== Bacteroides thetaiotaomicron grown on egg-white protein versus Torula yeast protein [1-138 of 276] ==

Bacteroides thetaiotaomicron was grown anaerobically in a defined minimal medium with either egg-white protein or Torula yeast protein as the sole carbon source. In mice, these two diets produced the most different gut communities, and both raised the abundance of this species. The two proteins carry different glycans: N-linked glycans on egg-white proteins and alpha-mannan on yeast mannoproteins. Each is degraded by its own polysaccharide utilization loci.

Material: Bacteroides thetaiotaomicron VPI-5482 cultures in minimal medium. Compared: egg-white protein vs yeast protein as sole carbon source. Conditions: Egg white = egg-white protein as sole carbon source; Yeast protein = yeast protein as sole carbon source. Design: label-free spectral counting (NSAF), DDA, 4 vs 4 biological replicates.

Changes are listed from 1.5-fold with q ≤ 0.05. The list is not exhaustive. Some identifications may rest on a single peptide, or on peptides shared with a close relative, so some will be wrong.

Of 2082 proteins compared, 146 were higher and 130 lower in “Egg white” than in “Yeast protein”.

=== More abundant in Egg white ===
{"Symbol": "BT_1039", "Protein name": "SusD homolog", "Fold change": "140-fold", "Consistent replicates": "4/4"}
{"Symbol": "BT_0506", "Protein name": "Beta-hexosaminidase", "Fold change": "22-fold", "Consistent replicates": "4/4"}
{"Symbol": "BT_4404", "Protein name": "SusC homolog", "Fold change": "17-fold", "Consistent replicates": "4/4"}
{"Symbol": "BT_1032", "Protein name": "Alpha-1,2-mannosidase family protein", "Fold change": "16-fold", "Consistent replicates": "4/4"}
{"Symbol": "BT_4407", "Protein name": "Concanavalin A-like lectin/glucanase", "Fold change": "13-fold", "Consistent replicates": "4/4"}
{"Symbol": "BT_0694", "Protein name": "ABC transporter, ATP-binding protein", "Fold change": "12-fold", "Consistent replicates": "4/4"}
{"Symbol": "BT_4406", "Protein name": "Putative secreted endoglycosidase", "Fold change": "8.9-fold", "Consistent replicates": "4/4"}
{"Symbol": "BT_3874", "Protein name": "DUF4488 domain-containing protein", "Fold change": "8.6-fold", "Consistent replicates": "4/4"}
{"Symbol": "BT_3115", "Protein name": "Putative proline dehydrogenase/delta-1-pyrroline-5-carboxylate dehydraogenase", "Fold change": "8.4-fold", "Consistent replicates": "4/4"}
{"Symbol": "BT_0683", "Protein name": "Alpha-glucosidase", "Fold change": "7.8-fold", "Consistent replicates": "4/4"}
{"Symbol": "BT_4299", "Protein name": "Putative cell surface protein", "Fold change": "7.7-fold", "Consistent replicates": "4/4"}
{"Symbol": "BT_4298", "Protein name": "SusC homolog", "Fold change": "7.4-fold", "Consistent replicates": "4/4"}
{"Symbol": "BT_0693", "Protein name": "Putative ABC transport system, membrane protein", "Fold change": "7-fold", "Consistent replicates": "4/4"}
{"Symbol": "BT_3630", "Protein name": "Putative lipoprotein", "Fold change": "6.6-fold", "Consistent replicates": "2/2"}
{"Symbol": "BT_1196", "Protein name": "Pyruvate carboxylase subunit B", "Fold change": "6.6-fold", "Consistent replicates": "4/4"}
{"Symbol": "BT_4296", "Protein name": "MscS mechanosensitive ion channel", "Fold change": "6.5-fold", "Consistent replicates": "4/4"}
{"Symbol": "BT_1636", "Protein name": "Arylsulfatase", "Fold change": "6.2-fold", "Consistent replicates": "4/4"}
{"Symbol": "BT_1986", "Protein name": "ribose-5-phosphate isomerase (EC 5.3.1.6)", "Fold change": "5.8-fold", "Consistent replicates": "4/4"}
{"Symbol": "BT_1448", "Protein name": "Biotin carboxyl carrier protein", "Fold change": "5.1-fold", "Consistent replicates": "4/4"}
{"Symbol": "BT_4295", "Protein name": "Putative chitobiase", "Fold change": "4.9-fold", "Consistent replicates": "4/4"}
{"Symbol": "BT_1411", "Protein name": "Methylated-DNA--protein-cysteine methyltransferase (EC 2.1.1.63) (6-O-methylguanine-DNA methyltransferase) (MGMT) (O-6-methylguanine-DNA-alkyltransferase)", "Fold change": "4.7-fold", "Consistent replicates": "4/4"}
{"Symbol": "BT_3991", "Protein name": "Putative alpha-1,2-mannosidase", "Fold change": "4.5-fold", "Consistent replicates": "4/4"}
{"Symbol": "BT_2081", "Protein name": "PCMD domain-containing protein", "Fold change": "4.5-fold", "Consistent replicates": "4/4"}
{"Symbol": "BT_0461", "Protein name": "Beta-galactosidase", "Fold change": "4.4-fold", "Consistent replicates": "4/4"}
{"Symbol": "BT_0451", "Protein name": "SusD homolog", "Fold change": "4.4-fold", "Consistent replicates": "4/4"}
{"Symbol": "BT_1008", "Protein name": "Xylanase", "Fold change": "4.4-fold", "Consistent replicates": "4/4"}
{"Symbol": "BT_3984", "Protein name": "SusD homolog", "Fold change": "4.2-fold", "Consistent replicates": "4/4"}
{"Symbol": "BT_2693", "Protein name": "glutamate formimidoyltransferase (EC 2.1.2.5)", "Fold change": "4.1-fold", "Consistent replicates": "4/4"}
{"Symbol": "BT_1033", "Protein name": "1,4-beta-mannosyl-N-acetylglucosamine phosphorylase", "Fold change": "4.1-fold", "Consistent replicates": "4/4"}
{"Symbol": "BT_1554", "Protein name": "Alanine dehydrogenase (EC 1.4.1.1)", "Fold change": "4-fold", "Consistent replicates": "4/4"}
{"Symbol": "BT_1393", "Protein name": "4-carboxymuconolactone decarboxylase", "Fold change": "3.9-fold", "Consistent replicates": "4/4"}
{"Symbol": "BT_3983", "Protein name": "SusC homolog", "Fold change": "3.8-fold", "Consistent replicates": "4/4"}
{"Symbol": "BT_3985", "Protein name": "Lipoprotein", "Fold change": "3.8-fold", "Consistent replicates": "4/4"}
{"Symbol": "BT_1332", "Protein name": "Pyridoxal phosphate homeostasis protein (PLP homeostasis protein)", "Fold change": "3.7-fold", "Consistent replicates": "4/4"}
{"Symbol": "BT_1828", "Protein name": "Conserved protein, with a weak D-galactarate dehydratase/altronate hydrolase domain", "Fold change": "3.7-fold", "Consistent replicates": "4/4"}
{"Symbol": "BT_2388", "Protein name": "ATP-binding protein", "Fold change": "3.6-fold", "Consistent replicates": "4/4"}
{"Symbol": "BT_2135", "Protein name": "Putative lipoprotein", "Fold change": "3.6-fold", "Consistent replicates": "3/3"}
{"Symbol": "BT_4638", "Protein name": "DUF47 domain-containing protein", "Fold change": "3.6-fold", "Consistent replicates": "4/4"}
{"Symbol": "mnmA3", "Protein name": "tRNA-specific 2-thiouridylase MnmA 3", "Fold change": "3.5-fold", "Consistent replicates": "3/3"}
{"Symbol": "rsmI", "Protein name": "Ribosomal RNA small subunit methyltransferase I (EC 2.1.1.198) (16S rRNA 2'-O-ribose C1402 methyltransferase) (rRNA (cytidine-2'-O-)-methyltransferase RsmI)", "Fold change": "3.5-fold", "Consistent replicates": "4/4"}
{"Symbol": "BT_4050", "Protein name": "beta-galactosidase (EC 3.2.1.23) (Lactase)", "Fold change": "3.5-fold", "Consistent replicates": "4/4"}
{"Symbol": "BT_0441", "Protein name": "Putative chitobiase", "Fold change": "3.4-fold", "Consistent replicates": "4/4"}
{"Symbol": "BT_3988", "Protein name": "Putative peptidoglycan bound protein", "Fold change": "3.4-fold", "Consistent replicates": "4/4"}

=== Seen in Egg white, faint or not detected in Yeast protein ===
{"Gene name": "BT_1037", "Protein name": "Concanavalin A-like lectin/glucanase", "Replicates detected": "4/4"}
{"Gene name": "BT_1040", "Protein name": "", "Replicates detected": "4/4"}
{"Gene name": "BT_1038", "Protein name": "Putative secreted endoglycosidase", "Replicates detected": "4/4"}
{"Gene name": "BT_1045", "Protein name": "Concanavalin A-like lectin/glucanase", "Replicates detected": "4/4"}
{"Gene name": "BT_1044", "Protein name": "Putative secreted endoglycosidase, GH family 18", "Replicates detected": "4/4"}
{"Gene name": "BT_1042", "Protein name": "SusC homolog", "Replicates detected": "4/4"}
{"Gene name": "BT_1036", "Protein name": "Coagulation factor 5/8 type, C-terminal", "Replicates detected": "4/4"}
{"Gene name": "BT_1043", "Protein name": "SusD homolog", "Replicates detected": "4/4"}
{"Gene name": "BT_1035", "Protein name": "Coagulation factor 5/8 type, C-terminal", "Replicates detected": "4/4"}
{"Gene name": "BT_1630", "Protein name": "SusD homolog", "Replicates detected": "4/4"}
{"Gene name": "BT_1629", "Protein name": "DUF5006 domain-containing protein", "Replicates detected": "4/4"}
{"Gene name": "BT_3959", "Protein name": "SusD homolog", "Replicates detected": "4/4"}
{"Gene name": "BT_0255", "Protein name": "UPF0033 domain-containing protein", "Replicates detected": "4/4"}
{"Gene name": "BT_2691", "Protein name": "Methenyltetrahydrofolate cyclohydrolase", "Replicates detected": "4/4"}
{"Gene name": "BT_1631", "Protein name": "SusC homolog", "Replicates detected": "4/4"}
{"Gene name": "BT_1632", "Protein name": "Chitinase", "Replicates detected": "4/4"}
{"Gene name": "BT_0317", "Protein name": "SusC homolog", "Replicates detected": "4/4"}
{"Gene name": "BT_1049", "Protein name": "Putative patatin-like protein", "Replicates detected": "4/4"}
{"Gene name": "BT_4249", "Protein name": "Anti-sigma factor", "Replicates detected": "4/4"}
{"Gene name": "BT_3153", "Protein name": "Putative DNA-binding protein", "Replicates detected": "4/4"}
{"Gene name": "AB6-1_Cage3_bin.98_01082", "Protein name": "", "Replicates detected": "4/4"}
{"Gene name": "BT_2821", "Protein name": "SusD homolog", "Replicates detected": "4/4"}
{"Gene name": "BT_1050", "Protein name": "Coagulation factor 5/8 type, C-terminal", "Replicates detected": "4/4"}
{"Gene name": "BT_2395", "Protein name": "DUF4361 domain-containing protein", "Replicates detected": "4/4"}
{"Gene name": "BT_3960", "Protein name": "Alpha-1,2-mannosidase-like protein", "Replicates detected": "4/4"}
{"Gene name": "BT_2818", "Protein name": "SusC homolog", "Replicates detected": "4/4"}
{"Gene name": "BT_1396", "Protein name": "Transcription regulator, AraC family", "Replicates detected": "4/4"}
{"Gene name": "BT_0688", "Protein name": "cAMP-binding domain (Catabolite gene activator) transcriptional regulator", "Replicates detected": "4/4"}
{"Gene name": "BT_0460", "Protein name": "Beta-hexosaminidase", "Replicates detected": "4/4"}

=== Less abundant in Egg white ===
{"Gene": "BT_2627", "Protein name": "Putative cell surface protein, have conserved domain", "Fold change": "100-fold", "Consistent replicates": "2/2"}
{"Gene": "BT_2625", "Protein name": "SusD homolog", "Fold change": "64-fold", "Consistent replicates": "4/4"}
{"Gene": "BT_3788", "Protein name": "SusC homolog", "Fold change": "56-fold", "Consistent replicates": "4/4"}
{"Gene": "BT_2626", "Protein name": "SusC homolog", "Fold change": "49-fold", "Consistent replicates": "4/4"}
{"Gene": "BT_3784", "Protein name": "Putative alpha-1,2-mannosidase", "Fold change": "48-fold", "Consistent replicates": "3/3"}
{"Gene": "BT_3789", "Protein name": "SusD homolog", "Fold change": "47-fold", "Consistent replicates": "2/2"}
{"Gene": "BT_3791", "Protein name": "Concanavalin A-like lectin/glucanase", "Fold change": "44-fold", "Consistent replicates": "2/2"}
{"Gene": "BT_3787", "Protein name": "IPT/TIG domain-containing protein", "Fold change": "43-fold", "Consistent replicates": "2/2"}
{"Gene": "BT_2620", "Protein name": "Alpha-glucosidase", "Fold change": "37-fold", "Consistent replicates": "2/2"}
{"Gene": "BT_2624", "Protein name": "DUF4361 domain-containing protein", "Fold change": "31-fold", "Consistent replicates": "3/3"}
{"Gene": "BT_3790", "Protein name": "DUF4361 domain-containing protein", "Fold change": "31-fold", "Consistent replicates": "2/2"}
{"Gene": "BT_3861", "Protein name": "Concanavalin A-like lectin/glucanase", "Fold change": "26-fold", "Consistent replicates": "2/2"}
{"Gene": "BT_2629", "Protein name": "Putative alpha-1,2-mannosidase", "Fold change": "23-fold", "Consistent replicates": "4/4"}
{"Gene": "susC", "Protein name": "TonB-dependent receptor SusC", "Fold change": "19-fold", "Consistent replicates": "4/4"}
{"Gene": "BT_3773", "Protein name": "Alpha-1,2-mannosidase, putative", "Fold change": "15-fold", "Consistent replicates": "3/3"}
{"Gene": "BT_2199", "Protein name": "Alpha-1,2-mannosidase", "Fold change": "14-fold", "Consistent replicates": "4/4"}
{"Gene": "BT_3781", "Protein name": "Metal-independent alpha-mannosidase", "Fold change": "13-fold", "Consistent replicates": "4/4"}
{"Gene": "BT_3774", "Protein name": "Alpha-mannosidase", "Fold change": "11-fold", "Consistent replicates": "4/4"}
{"Gene": "susF", "Protein name": "Outer membrane protein SusF", "Fold change": "9.8-fold", "Consistent replicates": "2/2"}
{"Gene": "BT_1896", "Protein name": "Putative cell surface antigen", "Fold change": "9.6-fold", "Consistent replicates": "2/2"}
{"Gene": "susB", "Protein name": "Glucan 1,4-alpha-glucosidase SusB", "Fold change": "8.7-fold", "Consistent replicates": "4/4"}
{"Gene": "BT_2805", "Protein name": "SusC homolog", "Fold change": "8.6-fold", "Consistent replicates": "2/2"}
{"Gene": "BT_2632", "Protein name": "Metal-independent alpha-mannosidase", "Fold change": "8.6-fold", "Consistent replicates": "4/4"}
{"Gene": "BT_3782", "Protein name": "Glycoside hydrolase family 73", "Fold change": "8.5-fold", "Consistent replicates": "3/3"}
{"Gene": "BT_3786", "Protein name": "Two-component system sensor histidine kinase/response regulator, hybrid (One-component system)", "Fold change": "8-fold", "Consistent replicates": "2/2"}
{"Gene": "BT_3783", "Protein name": "Putative endonuclease/exonuclease/phosphatase family protein", "Fold change": "7.5-fold", "Consistent replicates": "4/4"}
{"Gene": "susE", "Protein name": "Outer membrane protein SusE", "Fold change": "7-fold", "Consistent replicates": "3/3"}
{"Gene": "BT_2118", "Protein name": "Transporter, AcrB/D/F family", "Fold change": "7-fold", "Consistent replicates": "4/4"}
{"Gene": "BT_3840", "Protein name": "Putative RNA-binding protein rbpA", "Fold change": "6.9-fold", "Consistent replicates": "4/4"}
{"Gene": "BT_3310", "Protein name": "SusC homolog", "Fold change": "6.9-fold", "Consistent replicates": "3/3"}
{"Gene": "AB5-1_Cage1_bin.90_01182", "Protein name": "", "Fold change": "6.9-fold", "Consistent replicates": "4/4"}
{"Gene": "BT_2159", "Protein name": "Putative oxidoreductase", "Fold change": "6.8-fold", "Consistent replicates": "4/4"}
{"Gene": "susD", "Protein name": "Starch-binding protein SusD", "Fold change": "6.7-fold", "Consistent replicates": "4/4"}
{"Gene": "BT_2631", "Protein name": "Glycoside hydrolase family 73", "Fold change": "5.6-fold", "Consistent replicates": "4/4"}
{"Gene": "BT_0147", "Protein name": "Lipoprotein", "Fold change": "5.6-fold", "Consistent replicates": "4/4"}
{"Gene": "BT_2387", "Protein name": "O-acetylhomoserine (Thiol)-lyase", "Fold change": "4.9-fold", "Consistent replicates": "4/4"}
{"Gene": "BT_2630", "Protein name": "Endo/exonuclease/phosphatase domain-containing protein", "Fold change": "4.9-fold", "Consistent replicates": "4/4"}
{"Gene": "BT_2119", "Protein name": "Transmembrane protein, possibly involved in transport", "Fold change": "4.7-fold", "Consistent replicates": "2/2"}
{"Gene": "BT_0364", "Protein name": "SusC homolog", "Fold change": "4.5-fold", "Consistent replicates": "2/2"}
{"Gene": "BT_2807", "Protein name": "Glycoside hydrolase, family 35", "Fold change": "4.4-fold", "Consistent replicates": "3/3"}
{"Gene": "BT_3483", "Protein name": "SusC homolog", "Fold change": "4-fold", "Consistent replicates": "3/3"}
{"Gene": "BT_2158", "Protein name": "Putative dehydrogenase", "Fold change": "3.6-fold", "Consistent replicates": "3/3"}
{"Gene": "BT_3742", "Protein name": "DUF5018 domain-containing protein", "Fold change": "3.6-fold", "Consistent replicates": "4/4"}

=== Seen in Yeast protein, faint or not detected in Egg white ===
{"Symbol": "BT_3780", "Description": "Putative glycosidase, PH117-related", "Replicates detected": "4/4"}
{"Symbol": "BT_3860", "Description": "Concanavalin A-like lectin/glucanase", "Replicates detected": "4/4"}
{"Symbol": "BT_3856", "Description": "DUF3823 domain-containing protein", "Replicates detected": "4/4"}
{"Symbol": "BT_0784", "Description": "Putative RNA-binding protein", "Replicates detected": "4/4"}
{"Symbol": "BT_2621", "Description": "Putative O-antigen related protein", "Replicates detected": "4/4"}
{"Symbol": "BT_2622", "Description": "Xylan alpha-1,2-glucuronidase (EC 3.2.1.131)", "Replicates detected": "4/4"}
{"Symbol": "BT_3858", "Description": "Alpha-1,2-mannosidase", "Replicates detected": "4/4"}
{"Symbol": "BT_3862", "Description": "Endo-alpha-mannosidase", "Replicates detected": "4/4"}
{"Symbol": "BT_2201", "Description": "SusD homolog", "Replicates detected": "4/4"}
{"Symbol": "AB5-1_Cage3_bin.41_01651", "Description": "", "Replicates detected": "4/4"}
{"Symbol": "BT_3314", "Description": "Thermostable beta-glucosidase B", "Replicates detected": "4/4"}
{"Symbol": "BT_3311", "Description": "SusD homolog", "Replicates detected": "4/4"}
{"Symbol": "BT_3312", "Description": "Glucosylceramidase", "Replicates detected": "4/4"}
{"Symbol": "BT_3857", "Description": "Flavodoxin-like protein", "Replicates detected": "4/4"}
{"Symbol": "BT_2200", "Description": "GxGYxY sequence motif-containing protein", "Replicates detected": "4/4"}
{"Symbol": "BT_0598", "Description": "Putative nucleoside-diphosphate sugar epimerases/dehydrase", "Replicates detected": "4/4"}
{"Symbol": "bioC", "Description": "Malonyl-[acyl-carrier protein] O-methyltransferase", "Replicates detected": "4/4"}
{"Symbol": "BT_2117", "Description": "Outer membrane protein, putative", "Replicates detected": "4/4"}
{"Symbol": "BT_1235", "Description": "AraC-type transcription regulator", "Replicates detected": "4/4"}
{"Symbol": "susA", "Description": "Neopullulanase SusA", "Replicates detected": "4/4"}
{"Symbol": "BT_3313", "Description": "DUF5125 domain-containing protein", "Replicates detected": "4/4"}
{"Symbol": "susG", "Description": "Alpha-amylase SusG", "Replicates detected": "4/4"}
{"Symbol": "BT_3740", "Description": "Fib_succ_major domain-containing protein", "Replicates detected": "4/4"}

Egg-white-grown cells favour the BT_1032–BT_1045 N-glycan locus, whose SusC/SusD pair, endoglycosidases and lectin-like proteins were detected only on egg white, as well as the BT_4404–BT_4407 and BT_4295–BT_4299 loci. Yeast-grown cells instead favour the alpha-mannan loci BT_2620–BT_2632 and BT_3773–BT_3792, whose SusC/SusD pairs differ by up to about 64-fold. Starch-utilization proteins SusB, SusC, SusE and SusF are also higher on yeast protein.